Trypanosoma cruzi TCDM_02459, IC97/Casc1 N-terminal domain-containing protein

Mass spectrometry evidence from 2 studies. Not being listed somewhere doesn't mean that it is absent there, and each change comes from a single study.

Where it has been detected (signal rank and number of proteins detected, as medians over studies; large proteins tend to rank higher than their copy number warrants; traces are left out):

• cultured cells | rank 1300 of 3400 (2 studies, 1200 to 1500)
• cultured cells (Trypanosoma cruzi with Rattus norvegicus) | rank 1700 of 3100 (1 study)

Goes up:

• metacyclic trypomastigotes vs epimastigotes [Trypanosoma cruzi Sylvio X10 metacyclic trypomastigotes purified from culture vs Trypanosoma cruzi Sylvio X10 epimastigotes from axenic culture]: 2.7× (n=4)
• cell-derived trypomastigotes vs epimastigotes [Trypanosoma cruzi Sylvio X10 cell culture-derived trypomastigotes from infected H9-C2 cardiomyocyte cultures vs Trypanosoma cruzi Sylvio X10 epimastigotes from axenic culture]: 2× (n=4)